# SBP1 (Selenium-binding protein 1) in Arabidopsis thaliana

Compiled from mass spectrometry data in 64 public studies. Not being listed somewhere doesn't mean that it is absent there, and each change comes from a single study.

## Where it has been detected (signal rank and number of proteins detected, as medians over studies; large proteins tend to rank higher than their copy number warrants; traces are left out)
- leaf epidermis (Arabidopsis thaliana with Fusarium graminearum) | rank 330 of 3600 (1 study)
- leaf epidermis | rank 350 of 3700 (1 study)
- root | rank 770 of 4800 (7 studies, 240 to 3100)
- shoot | rank 830 of 4100 (6 studies, 280 to 4000)
- seedling (Arabidopsis thaliana with Actinacidiphila cocklensis) | rank 650 of 2400 (1 study)
- seedling | rank 840 of 3800 (19 studies, middle half 660 to 1100)
- cell suspension culture | rank 980 of 4800 (1 study)
- cultured cells | rank 840 of 3500 (3 studies, 780 to 1800)
- seed | rank 550 of 1400 (3 studies, 470 to 1000)
- dry seed | rank 780 of 2800 (1 study)
- seedling (Arabidopsis thaliana with Actinacidiphila bryophytorum) | rank 750 of 2400 (1 study)
- whole plant | rank 1100 of 4600 (5 studies, 520 to 1900)
- leaf | rank 840 of 2600 (13 studies, middle half 620 to 1100)
- rosette | rank 1200 of 3100 (4 studies, 610 to 2200)

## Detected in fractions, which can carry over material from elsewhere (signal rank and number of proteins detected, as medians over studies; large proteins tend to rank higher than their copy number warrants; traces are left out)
- hypocotyl, cytosol | rank 110 of 2900 (1 study)
- seed, polysomes | rank 310 of 6400 (1 study)
- seed, monosomes | rank 700 of 6300 (1 study)
- cotyledon, soluble fraction | rank 450 of 1800 (1 study)
- cell suspension culture, soluble fraction | rank 950 of 6000 (1 study)
- leaf apoplast, apoplastic fluid (Arabidopsis thaliana with Albugo laibachii) | rank 600 of 2000 (1 study)

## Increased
- cold (5 °C, 7 days) in the dark vs 20 °C at standard light, both with dexamethasone, in leaves of hydroponically grown Arabidopsis thaliana plants carrying dexamethasone-inducible HvCKX2 (DEX:CKX): 1.7-fold
- imbibed (48 h) vs freshly harvested seeds, polysomal fraction, in seeds of Arabidopsis thaliana accession Col-0: 6.4-fold (n=3)
- carbon starvation vs control with carbon, in atg7 knockout, in Arabidopsis thaliana plants: 1.7-fold (n=4)

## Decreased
- amiNAA15 knockdown vs wild type, in leaves of Arabidopsis thaliana: 1.9-fold (n=3)
- G. diazotrophicus PAL5 volatiles (21 days) vs no volatiles, in roots of Arabidopsis thaliana seedlings: 1.6-fold (n=3)

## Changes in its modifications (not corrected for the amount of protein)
- K375 ubiquitination (K-ε-GG) (O23264): dexamethasone (10 µM, 6 h, VND7 induction) vs mock, in VND7-VP16-GR line, in 10-day-old Arabidopsis thaliana seedlings: 1.8-fold lower (n=4)